Homo sapiens GIPC3, PDZ domain-containing protein GIPC3

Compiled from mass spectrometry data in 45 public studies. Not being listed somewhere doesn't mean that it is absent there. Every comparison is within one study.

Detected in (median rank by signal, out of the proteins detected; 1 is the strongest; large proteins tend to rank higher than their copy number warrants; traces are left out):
• lung microvascular endothelial cells  #700 of 4600 (1 study)
• BxPC-3 cells  #600 of 3400 (1 study)
• COR-L24 cells  #1200 of 8500 (1 study)
• platelets  #1100 of 3500 (3 studies, 870 to 1400)
• glioblastoma stem cells  #1200 of 3400 (1 study)
• blood platelets  #1800 of 3700 (2 studies, 1700 to 1900)
• mobilized peripheral blood CD34+ cells  #3500 of 8300 (1 study)
• subcutaneous adipose tissue  #2600 of 3900 (1 study)
• peripheral blood mononuclear cells  #3400 of 6500 (2 studies, 2700 to 4100)
• 22Rv1 cells  #3100 of 5100 (1 study)
• THP-1 cells  #3500 of 6200 (3 studies, 2900 to 3600)
• THP-1 macrophages  #3500 of 5900 (2 studies, 3300 to 3700)
• SK-MEL-239 cells  #3200 of 4700 (1 study)
• THP-1 macrophages (Homo sapiens with Vaccinia virus)  #4100 of 7200 (1 study)
• HMC3 cells  #4400 of 8200 (1 study)
• LPS141 cells  #4000 of 6600 (1 study)
• A549 cells  #4500 of 8400 (2 studies, 4000 to 5000)
• HEL cells  #3700 of 5500 (1 study)
• KBM-7 cells  #4400 of 7500 (1 study)
• monocyte-derived macrophages  #4200 of 6300 (2 studies, 4000 to 4500)
• TEX cells  #4500 of 6800 (1 study)
• microglia  #4700 of 7200 (1 study)
• PANC-1 cells  #5600 of 8600 (1 study)
• lentoid bodies  #5800 of 8700 (1 study)

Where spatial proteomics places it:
• cytosol, including cytoskeleton  MCF7 cells
• cytosol  HEK293 cells

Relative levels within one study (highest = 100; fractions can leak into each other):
• HCC1143 cells 100, MDA-MB-157 cells 72, BT-20 cells 58, CAL-51 cells 53, down to HCC1419 cells 33
• SUP-B15 cells 100, REH cells 61, TMD5 cells 48, MHH-CALL-4 cells 42, down to COG-LL-356h cells 8
• COR-L24 cells 100
• LPS141 cells 100, K562 cells 35

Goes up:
• human H460 lung cancer cells | TM9SF2 knockdown vs non-targeting shRNA control | 1.5x (n=3)
• human HEK293T cells | chronic heat stress 39 °C for 4 days vs 37 °C, Hsp90α knockout | 1.7x (n=3)
• human HEK293T cells | chronic heat stress 39 °C for 4 days vs 37 °C, Hsp90β knockout | 2.7x (n=3)
• human HEK293T cells | NDUFB10 knockout vs wild type | 1.6x (n=3)
• human HEK293T cells | TIMMDC1 knockout vs wild type | 1.6x (n=3)
• human iPSC-derived endothelial cells vs human induced pluripotent stem cells | iPSC-derived endothelial cells (day 21) vs undifferentiated iPSCs | quantified only in iEC (n=3)
• human Ff-I01 iPSCs differentiated into hepatocyte-like cells in 2D culture | day 4 of differentiation vs day 0 iPSCs | 3.9x (n=2)
• human PANC-1 pancreatic cancer cells | RMC-7977 (168 h) vs DMSO | 2.3x (n=3)
• human THP-1 cells | Semliki Forest virus infection vs mock | 2.4x (n=4)

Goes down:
• human A375 melanoma cells | gemcitabine (20 nM, 24 h) vs untreated | 1.8x (n=3)
• adrenal gland tissue from children | adrenocortical tumour vs normal adrenal tissue | 1.6x (n=32)
• adipocytes differentiated in culture from stromal vascular fraction cells of human subcutaneous adipose tissue | rosiglitazone vs solvent control | 1.7x (n=7)
• human HEK293T cells | chronic heat stress 39 °C for 1 day vs 37 °C, wild type | 1.5x (n=3)
• human Ff-I01 iPSCs differentiated into hepatocyte-like cells in 2D culture | day 11 of differentiation vs day 0 iPSCs | 3.7x (n=3)
• human Ff-I01 iPSCs differentiated into hepatocyte-like cells in 2D culture | day 13 of differentiation vs day 0 iPSCs | 5.8x (n=3)
• human Ff-I01 iPSCs differentiated into hepatocyte-like cells in 2D culture | day 21 of differentiation vs day 0 iPSCs | 4.6x (n=3)